Palmitoyltransferase ZDHHC23 (Zdhhc23) in Mus musculus

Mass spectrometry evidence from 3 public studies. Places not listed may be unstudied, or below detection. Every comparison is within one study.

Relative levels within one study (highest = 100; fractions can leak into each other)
• hippocampus 100, cerebral cortex 28

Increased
• CRM12 C. rodentium-attached cells (6 dpi) vs uninfected — EpCAM+ colonic epithelial cells sorted from distal colon of C57BL/6 mice — 1.6-fold (n=3)
• day 3 vs day 0 of reprogramming, CYLD-deficient — mouse embryonic fibroblasts and early iPSC colonies during reprogramming with Yamanaka factors — quantified only in KO day 3 (n=3)

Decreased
• CYLD-deficient vs wild-type, day 3 of reprogramming — mouse embryonic fibroblasts and early iPSC colonies during reprogramming with Yamanaka factors — 1.8-fold (n=3)
• CYLD-deficient vs wild-type, day 4 of reprogramming — mouse embryonic fibroblasts and early iPSC colonies during reprogramming with Yamanaka factors — 1.8-fold (n=3)